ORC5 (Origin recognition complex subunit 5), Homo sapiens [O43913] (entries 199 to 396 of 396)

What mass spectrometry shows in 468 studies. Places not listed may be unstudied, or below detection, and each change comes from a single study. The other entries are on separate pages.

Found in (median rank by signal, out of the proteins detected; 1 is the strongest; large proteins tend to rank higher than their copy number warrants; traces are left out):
iPSC-derived neurons [#4000 of 7500 (4 studies, 2600 to 4800)]
ARPE-19 cells [#4200 of 8300 (1 study)]
HepAD38 cells [#3100 of 4400 (1 study)]
MEG-01 cells [#4000 of 7300 (2 studies, 3100 to 4800)]
BE(2)-C cells [#4000 of 7400 (1 study)]
cultured breast cell line [#3900 of 6900 (1 study)]
LS1034 cells [#4100 of 7900 (1 study)]
testis [#3500 of 5700 (1 study)]
EA.hy926 cells [#4100 of 7900 (2 studies, 3900 to 4400)]
KM12SM cells [#3800 of 6700 (1 study)]
LX-2 cells [#4000 of 7300 (2 studies, 3600 to 4400)]
medulloblastoma [#4100 of 7700 (2 studies, 3600 to 4600)]
K029A cells [#3800 of 6600 (1 study)]
MM6 cells [#3600 of 5900 (1 study)]
patient-derived tumoroids [#3800 of 6600 (1 study)]
naive T cells [#3500 of 5400 (1 study)]
THP-1 cells [#3700 of 6100 (5 studies, 2900 to 4400)]
GSC456 glioblastoma stem cells [#4000 of 7000 (1 study)]
peripheral blood leukemia cells [#3600 of 5700 (2 studies, 3300 to 3900)]
LNCaP AI cells [#3900 of 6700 (1 study)]
fibroblasts (Homo sapiens with Human betaherpesvirus 5) [#3900 of 6900 (1 study)]
HPAF-II cells [#3300 of 4900 (1 study)]
NB4 cells [#3700 of 6000 (1 study)]
PC-3 cells [#4100 of 7500 (4 studies, 3400 to 4500)]
SKM-1 cells [#3700 of 6000 (1 study)]
HUVEC-CS cells [#3700 of 5900 (1 study)]
RS4;11 cells [#3700 of 5800 (1 study)]
LM2 cells [#4100 of 7100 (1 study)]
gastric cancer cell lines [#4200 of 7500 (1 study)]
HFFF2 cells (Homo sapiens with Human betaherpesvirus 5) [#4000 of 6800 (1 study)]
JJN-3 cells [#4500 of 8400 (1 study)]
glioblastoma cells [#4500 of 8700 (2 studies, 3000 to 6000)]
CD4+CCR6+ T cells [#3400 of 5000 (1 study)]
skin tumor [#3900 of 6500 (1 study)]
SNU-387 cells [#3900 of 6300 (2 studies, 3000 to 4800)]
HEL92.1.7 cells [#3700 of 5800 (1 study)]
PLB-985 cells [#3800 of 5900 (1 study)]
hTERT RPE-1 cells [#4300 of 7800 (2 studies, 3900 to 4800)]
Calu-3 cells [#4200 of 7400 (2 studies, 3800 to 4600)]
KG-1 cells [#3800 of 6000 (1 study)]
SK-N-BE(2) cells [#4000 of 6600 (2 studies, 3500 to 4500)]
MV4-11 cells [#4500 of 8400 (2 studies, 4100 to 5000)]
umbilical vein endothelial cells [#4000 of 6500 (1 study)]
SW1990 cells [#4200 of 7000 (1 study)]
LM3 cells [#3700 of 5300 (1 study)]
SKOV3-IP1 cells [#4000 of 6300 (1 study)]
giant cell tumor of bone cells [#4300 of 7000 (1 study)]
ME-1 cells [#3900 of 5800 (1 study)]
synovial membrane [#4200 of 7000 (1 study)]
germinal vesicle oocytes [#3900 of 6000 (1 study)]
medulloblastoma tumor [#4700 of 8300 (1 study)]
iPSC-derived dopaminergic neurons [#4800 of 8800 (1 study)]
OPM-2 cells [#4600 of 8100 (1 study)]
SIG-M5 cells [#3900 of 5800 (1 study)]
CD8+ CAR-T cells [#4100 of 6400 (1 study)]
memory T cells [#3900 of 5500 (1 study)]
ML-2 cells [#4000 of 5800 (1 study)]
MelJuSo cells [#4200 of 6700 (1 study)]
iPSC-derived microglia [#4300 of 6700 (2 studies, 4100 to 4400)]
NCI-H2030 cells [#4200 of 6200 (1 study)]
A-498 cells [#4500 of 7400 (1 study)]
LP-1 cells [#4800 of 8100 (1 study)]
PEO1 cells [#4200 of 6300 (1 study)]
lentoid bodies [#4900 of 8700 (1 study)]
BT-549 cells [#4600 of 7500 (1 study)]
brain [#4200 of 6300 (1 study)]
Mono-Mac-6 cells [#4100 of 6000 (1 study)]
osteosarcoma cells [#4500 of 7100 (1 study)]
skin organoid epidermis [#4500 of 7100 (1 study)]
pancreatic islets [#4500 of 6900 (1 study)]
BJ-5ta cells [#4300 of 6400 (1 study)]
TT cells [#4900 of 8100 (1 study)]
QBI-293 cells [#4600 of 7000 (1 study)]
CD34+ hematopoietic stem/progenitor cells [#4600 of 7000 (1 study)]
LPS141 cells [#4500 of 6600 (1 study)]
foreskin fibroblasts [#4800 of 7200 (1 study)]
mesangial cells [#4700 of 6800 (1 study)]
pancreatic tumor [#5200 of 8200 (2 studies, 4300 to 6000)]
lung [#5700 of 9800 (2 studies, 4800 to 6600)]
RC-K8 cells [#5100 of 7800 (1 study)]
placenta barrier model [#4800 of 7000 (1 study)]
Ewing sarcoma cells [#5000 of 7300 (1 study)]
bone marrow mesenchymal stem cells [#4900 of 7100 (1 study)]
ovarian tumor [#5400 of 8100 (2 studies, 4900 to 6000)]
BT-20 cells [#5400 of 8100 (1 study)]
HUVEC [#5900 of 8900 (2 studies, 5700 to 6000)]
iPSC-derived macrophages [#6200 of 9100 (1 study)]

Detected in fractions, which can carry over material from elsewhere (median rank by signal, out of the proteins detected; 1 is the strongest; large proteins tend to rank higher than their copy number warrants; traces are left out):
HEK293F cells, nucleus [#180 of 5100 (1 study)]
HEK293F cells, cytoplasm [#600 of 5700 (1 study)]
HCT116 cells, nucleus [#850 of 4700 (1 study)]
Huh7 cells, nucleus [#960 of 4200 (1 study)]
HEK293 cells, polysome fractions 9-10 [#820 of 2900 (1 study)]
RPE1 cells, chromatin [#1100 of 4600 (1 study)]
naive pluripotent stem cells, chromatin [#1300 of 5600 (1 study)]
IMR-90 cells, insoluble fraction [#1600 of 7300 (1 study)]

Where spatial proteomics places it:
nucleus [NCI-H2009 cells, NCI-H727 cells, HEK293 cells, SGBS preadipocytes]
chromatin [U2OS cells]
nucleus, including speckles [HCC827 cells, NCI-H322 cells]

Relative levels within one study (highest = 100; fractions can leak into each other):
induced pluripotent stem cells 100, embryoid bodies 87, foreskin fibroblasts 33
RKO cells 100, induced pluripotent stem cells 73, HT-29 cells 55
embryonic stem cells 100, embryoid bodies 81, foreskin fibroblasts 56
COR-L24 cells 100, KYSE-270 cells 91, SU.86.86 cells 64, TT cells 30
PLC/PRF/5 cells 100, HLF cells 88, Huh7 cells 86, HLE cells 81, down to SNU-387 cells 47
MIA PaCa-2 cells 100, HPAC cells 74, PANC-1 cells 72, AsPC-1 cells 66, down to SW1990 cells 25
PLC/PRF/5 cells 100, HLF cells 88, Huh7 cells 87, HLE cells 82, down to SNU-387 cells 47
GIN8 cells 100, GIN28 cells 83, GIN31 cells 10, astrocytes 10
fractions of neural stem cells: nucleus 100, whole 34, cytosol 16
K562 cells 100, MOLM-16 cells 77, NOMO-1 cells 34

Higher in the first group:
microdissected parenchymal regions of pancreas from pancreatic ductal adenocarcinoma patients; neoplastic parenchyma vs histologically healthy acinar parenchyma: 1.8-fold (n=9)
crude chromatin fraction of human HEK293 cells; heat shock vs control: 2-fold (n=3)
crude chromatin fraction of human HEK293 cells; heat shock followed by recovery vs control: 1.7-fold (n=3)
human HEK293 Flp-In T-REx cells; ATP5MG-tFT expression vs no fusion protein: quantified only in ATP5MG-tFT (n=4)
human induced pluripotent stem cells 201B7 vs human dermal fibroblasts HDF1388 in culture; iPSC 201B7 vs parental dermal fibroblasts: 6.9-fold (n=3)
human Ff-I01 iPSCs differentiated into hepatocyte-like cells in 2D culture; day 7 of differentiation vs day 0 iPSCs: 1.3-fold (n=3)
human imatinib-resistant ImR K562 cells transduced with shRNA; LIN28A shRNA knockdown vs scrambled shRNA: 1.5-fold (n=3)
early-stage non-small cell lung cancer tumours; large cell neuroendocrine carcinoma vs adenocarcinoma: 1.3-fold (n=10)
human induced pluripotent stem cell-derived retinal pigment epithelium monolayers; 48 h after enzymatic dissociation vs undissociated monolayer: 1.4-fold (n=3)
PMA-differentiated human THP-1 macrophages; MVA infection (12 h) vs mock-infected (12 h): 1.4-fold (n=2)

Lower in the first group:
human 1BR3-hTERT immortalized fibroblasts; 6 Gy irradiation (48 h) vs untreated, in PBRM1 knockout cells: 1.9-fold (n=2)
human A549 lung adenocarcinoma cells; bleomycin (60 ug/mL, 72 h) vs DMSO control: 1.8-fold (n=5)
brain tissue from human donors; c9+FTLD-TDP vs healthy control: 7-fold (n=10)
human cerebral organoids derived from stem cells; day 70 vs day 0 of differentiation: 1.6-fold (n=4)
human cerebral organoids derived from stem cells; day 120 vs day 0 of differentiation: 1.7-fold (n=4)
10-week cortical organoids differentiated from human induced pluripotent stem cells vs human induced pluripotent stem cells (UCLiOO017-A-1 line); cortical organoids (IDMA medium) vs undifferentiated iPSCs: 3.4-fold (n=3)
10-week cortical organoids differentiated from human induced pluripotent stem cells vs human induced pluripotent stem cells (UCLiOO017-A-1 line); cortical organoids (BrainPhys medium) vs undifferentiated iPSCs: 3-fold (n=3)
human EW-7 Ewing sarcoma cells with doxycycline-inducible EWSR1-FLI1 shRNA; doxycycline-induced EWSR1-FLI1 knockdown vs untreated: 1.7-fold (n=3)
human GSC456 glioblastoma stem cells; YRDC knockdown vs control knockdown, both in high threonine medium: 1.4-fold (n=4)
human HCC827 lung adenocarcinoma cells; gefitinib-resistant HCC827/GR vs parental HCC827: 1.6-fold (n=3)
human HCT-116 colon cancer cells; CB039 (24 h) vs DMSO: 1.5-fold (n=4)
human HCT116 cells; indisulam (24 h) vs DMSO: 1.7-fold (n=6)
human HCT116 colorectal cancer cells; CSC-enriched spheroids in serum-free 3D culture vs adherent parental cells in serum-containing medium: 1.9-fold (n=3)
human HEK293T cells; chronic heat stress 39 °C for 4 days vs 37 °C, Hsp90α knockout: 1.6-fold (n=3)
human HEK293T cells; MG132 vs DMSO in complete medium: 1.9-fold (n=4)
human HT-1080 fibrosarcoma cells; miR-940 overexpression vs control pre-miR transfection: 1.8-fold (n=4)
NP-40-insoluble fraction of human IMR90 lung fibroblasts; replicative senescent vs proliferative: 1.7-fold (n=4)
NP-40-insoluble fraction of human IMR90 lung fibroblasts; replicative senescent vs proliferative, both ATP-supplemented: 2.1-fold (n=4)
NP-40-soluble fraction of human IMR90 lung fibroblasts; replicative senescent vs proliferative: 1.7-fold (n=4)
total lysate of human IMR90 lung fibroblasts; replicative senescent vs proliferative: 1.8-fold (n=4)
proliferative early-passage human IMR90 lung fibroblasts; Inflachromene (5 days) vs untreated: 2.1-fold (n=3)
proliferative early-passage human IMR90 lung fibroblasts; DMAG-17 (3 days) vs untreated: 1.9-fold (n=3)
proliferative early-passage human IMR90 lung fibroblasts; serum starvation (0.01% FBS, 1 day) vs complete medium: 2.3-fold (n=3)
human hiPSC-derived Ngn2-induced neurons vs human hiPSCs; Ngn2-induced neurons (18 days) vs hiPSCs: 2.4-fold (n=2)
H9 human embryonic stem cells differentiating into induced neurons by NGN2 induction; day 2 vs day 0 of neuronal differentiation: 1.3-fold (n=2)
H9 human embryonic stem cells differentiating into induced neurons by NGN2 induction; day 4 vs day 0 of neuronal differentiation: 1.5-fold (n=2)
H9 human embryonic stem cells differentiating into induced neurons by NGN2 induction; day 6 vs day 0 of neuronal differentiation: 1.5-fold (n=2)
H9 human embryonic stem cells differentiating into induced neurons by NGN2 induction; day 8 vs day 0 of neuronal differentiation: 1.6-fold (n=2); this study has 2 more such comparisons
human iPSC-derived NGN2-induced glial-free excitatory neurons (igNeurons) differentiated from iPSCs; 9 days of differentiation vs undifferentiated iPSCs: 4.9-fold (n=3)
human iPSC-derived NGN2-induced glial-free excitatory neurons (igNeurons) differentiated from iPSCs; day 40 neurons vs undifferentiated iPSCs: quantified only in iPSC day 0 (n=3)
human iPSC-derived cells carrying doxycycline-inducible NGN2, cultured feeder-free; day 7 of neuronal induction vs undifferentiated iPSCs: 1.8-fold (n=3)
human iPSC-derived cells carrying doxycycline-inducible NGN2, cultured feeder-free; day 14 of neuronal induction vs undifferentiated iPSCs: 1.6-fold (n=3)
human iPSC-derived endothelial cells vs human induced pluripotent stem cells; iPSC-derived endothelial cells (day 21) vs undifferentiated iPSCs: 5.7-fold (n=3)
human induced pluripotent stem cells differentiated into keratinocytes in culture; day 17 of differentiation vs day 0: 2.4-fold (n=5)
human KOLF2.1J iPSCs differentiated into neurons in culture; day 10 of neuronal differentiation vs undifferentiated iPSCs: 1.8-fold (n=5)
human KOLF2.1J iPSCs differentiated into neurons in culture; day 14 of neuronal differentiation vs undifferentiated iPSCs: 1.6-fold (n=5)
human KOLF2.1J iPSCs differentiated into neurons in culture; day 21 of neuronal differentiation vs undifferentiated iPSCs: 1.8-fold (n=5)
human KOLF2.1J iPSCs differentiated into neurons in culture; day 28 of neuronal differentiation vs undifferentiated iPSCs: 1.5-fold (n=5)
human NGN3-inducible iPSC-derived neurons (NGN3m line) differentiated in culture; day 5 vs day 3 of doxycycline-induced NGN3 differentiation: 1.5-fold (n=3)
human Ff-I01 iPSCs differentiated into hepatocyte-like cells in 2D culture; day 13 of differentiation vs day 0 iPSCs: 2.1-fold (n=3)
human Ff-I01 iPSCs differentiated into hepatocyte-like cells in 2D culture; day 17 of differentiation vs day 0 iPSCs: 3.1-fold (n=2)
human Ff-I01 iPSCs differentiated into hepatocyte-like cells in 2D culture; day 21 of differentiation vs day 0 iPSCs: 3.9-fold (n=3)
human jejunal enteroids derived from adult stem cells; basal-out suspension culture vs Matrigel culture, both in differentiation medium for 6 days: 3.1-fold (n=4)
human K562 cells with SNORD91A gene inactivated; PMA vs untreated, in SNORD91A-inactivated cells: 2-fold (n=4)
immortalized human KM155C25 skeletal muscle satellite cells; differentiation day 4 (96 h) vs proliferating myoblasts (day -1): 1.4-fold (n=3)
human LNCaP cells grown in charcoal-stripped serum medium; 10 nM R1881 vs ethanol vehicle: 1.8-fold (n=3)
human LUHMES cells differentiated towards neurons in culture; day 15 of differentiation vs day 0, wild type: 1.7-fold (n=3)
human MCF7 breast cancer cells; STARD7 shRNA knockdown vs control shRNA: 1.6-fold (n=3)
human MDA-MB-231 breast cancer cells; palbociclib (7 days) vs DMSO, in serum-containing medium: 1.5-fold (n=2)
human MDA-MB-231 breast cancer cells; palbociclib (7 days) vs DMSO, serum-free medium for the last 24 h: 1.4-fold (n=3)
human OE33 oesophageal adenocarcinoma cells; radioresistant OE33R vs parental radiosensitive OE33P: 1.8-fold (n=4)
human PANC-1 pancreatic cancer cells; RMC-7977 (168 h) vs DMSO: 1.6-fold (n=3)
human pancreatic ductal adenocarcinoma cells; sotorasib (5 days) vs DMSO: 1.6-fold (n=3)
pancreatic cells differentiated in vitro from human embryonic stem cell line HUES8; day 59 duct-like organoids vs day 13 pancreatic progenitors: 1.6-fold (n=3)
human ReNcell neural stem cells differentiated into neurons; day 3 vs day 0 of neuronal induction, 2D culture: 1.5-fold (n=2)
human ReNcell neural stem cells differentiated into neurons; day 8 vs day 0 of neuronal induction, 2D culture: 1.8-fold (n=2)
human ReNcell neural stem cells differentiated into neurons; day 18 vs day 0 of neuronal induction, 2D culture: 1.7-fold (n=2)
human SH-SY5Y neuroblastoma cells; FT671 vs DMSO, undifferentiated: 1.6-fold (n=3)
human SH-SY5Y neuroblastoma cells; differentiation for 10 days vs undifferentiated, wild type: 2-fold (n=3)
PMA-differentiated human THP-1 macrophages vs human THP-1 cells; PMA-differentiated M0 macrophages vs undifferentiated THP-1 monocytes: 1.8-fold (n=3)
human U251 glioblastoma cells under continuous temozolomide treatment; temozolomide for 6 days vs untreated: 1.6-fold (n=5)
human umbilical vein endothelial cells (HUVEC) cultured under flow or static conditions; laminar shear stress vs static: 2.2-fold (n=4)

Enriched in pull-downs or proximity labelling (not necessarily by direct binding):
anti-HA pull-downs from formaldehyde-crosslinked human HAP1 cells; SRBD1-HA pull-down vs parental cells without HA tag: 2.1-fold (n=4)
pull-downs from the nuclear fraction of DSP-crosslinked human HEK293-F cells; anti-CCT3 IP vs mock IgG IP, nuclear fraction: quantified only in nucleus CCT3 (n=4)
RNA-binding protein pull-downs from human Jurkat T cells co-incubated with EVs from RBE cells; EV RNA-tagged pull-down vs control, 3 h co-incubation: quantified only in EV RNA 3 h (n=3)
RNA-binding protein pull-downs from human Jurkat T cells co-incubated with EVs from RBE cells; EV RNA-tagged pull-down vs control, 5 h co-incubation: quantified only in EV RNA 5 h (n=3)
human NCI-H69 small cell lung cancer cells; EZH2 ProtA-TurboID vs IgG control, after DMSO: 2.5-fold (n=3)
streptavidin pull-downs of biotinylated proteins from human RKO cells expressing TurboID-TRIM52 vs streptavidin pull-downs of biotinylated proteins from human RKO cells expressing TurboID-EGFP; TurboID-TRIM52 pull-down vs TurboID-EGFP pull-down, both untreated: 2.8-fold (n=3)

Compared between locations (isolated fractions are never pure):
Homo sapiens CD4+ T cells; nucleus vs cytosol, resting cells: 3.9-fold higher (n=3)
Homo sapiens; fibroblasts vs iPSCs: 3-fold lower (n=3)
Homo sapiens; foreskin fibroblasts vs H9 embryonic stem cells: 1.7-fold lower (n=3)
Homo sapiens; foreskin fibroblasts vs HS980 embryonic stem cells: 1.5-fold lower (n=3)
Homo sapiens; HCT116 vs HCT15 cells, both with BSA vehicle: 2.5-fold higher (n=6)
Homo sapiens HEK293F cells; nuclear fraction vs cytoplasmic fraction: 4.4-fold higher (n=4)
Homo sapiens; HT-29 cells vs iPSCs: 1.3-fold lower (n=3)
Homo sapiens; HUVECs vs iPSCs: 4.8-fold lower (n=3)
Homo sapiens; hiPS cells vs HEK293 cells, both carrying inducible KRAB-dCas9: 2.3-fold lower (n=3)
human neural stem cells; nucleus vs whole cell input: 2.8-fold higher (n=4)
human neural stem cells; nucleus vs cytosol: 5.7-fold higher (n=4)
Homo sapiens; RKO cells vs iPSCs: 1.4-fold higher (n=3)